# Gallus gallus RF_PROK_I domain-containing protein (MTRF1L) [F1NW58]

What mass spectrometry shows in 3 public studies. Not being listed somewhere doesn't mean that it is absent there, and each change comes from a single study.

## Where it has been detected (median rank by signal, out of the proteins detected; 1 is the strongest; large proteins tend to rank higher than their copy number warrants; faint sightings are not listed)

midbrain  no. 2200 of 5800 (1 study)

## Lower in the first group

chondrogenic micromass cultures from chicken embryonic limb bud chondroprogenitor cells | day 6 vs day 1 of chondrogenic culture | 3.6× (n=3)

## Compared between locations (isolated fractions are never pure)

Gallus gallus embryo cells | migrasomes (trypsin) vs cell body | 1.8× higher (n=2)